Metalloprotease TIKI1 (TRABD2A) in Homo sapiens [Q86V40]

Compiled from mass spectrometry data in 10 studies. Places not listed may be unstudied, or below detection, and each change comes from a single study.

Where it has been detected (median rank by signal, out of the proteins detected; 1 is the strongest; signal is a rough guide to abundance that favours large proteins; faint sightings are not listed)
• LS174T cells | no. 3400 of 6000 (1 study)
• GP2d cells | no. 4000 of 6700 (1 study)
• colorectal tumor | no. 6800 of 10000 (1 study)
• 1321N1 cells | no. 7200 of 11000 (1 study)

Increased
• newly synthesized secreted proteins in culture medium of patient-derived colon organoids | microsatellite stable colorectal cancer vs healthy colon | 23-fold (n=3)
• proliferative early-passage human IMR90 lung fibroblasts | DMAG-17 (3 days) vs untreated | 1.9-fold (n=3)
• human IMR90 lung fibroblasts | 8 uM Bortezomib (4 h) vs untreated, senescent cells | 1.8-fold (n=4)
• in vitro differentiated human SGBS adipocytes | rosiglitazone vs DMSO (4 days) | 2.6-fold (n=4)
• in vitro differentiated human SGBS adipocytes | 10 µM TBBPS vs DMSO (4 days) | 2.6-fold (n=4)
• in vitro differentiated human SGBS adipocytes | 10 µM TCBPS vs DMSO (4 days) | 2.2-fold (n=4)
• in vitro differentiated human SGBS adipocytes | rosiglitazone vs DMSO (8 days) | 3.3-fold (n=3); this study has 2 more such comparisons

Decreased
• colorectal cancer patient-derived organoid cells expanded in culture | interferon gamma (600 ng/ml, 48 h) vs DMSO vehicle control | 2.6-fold (n=3)
• conditioned medium of human DiFi colorectal cancer cells | 3D bioreactor vs 2D plate culture, exomeres | quantified only in Exomere 2D (n=3)
• proliferative early-passage human IMR90 lung fibroblasts | serum starvation (0.01% FBS, 1 day) vs complete medium | quantified only in untreated (n=3)
• human IMR90 lung fibroblasts | replicative senescence vs proliferative | 1.6-fold (n=4)
• in vitro differentiated human SGBS adipocytes | 10 µM TBBPA vs DMSO (8 days) | 1.6-fold (n=4)
• human SW1222 colorectal cancer cells | hypoxia vs normoxia, both at pH 6.4 | 2.8-fold (n=3)
• human SW1222 colorectal cancer cells | acidic pH 6.4 vs pH 7.4, both in hypoxia | 2.8-fold (n=3)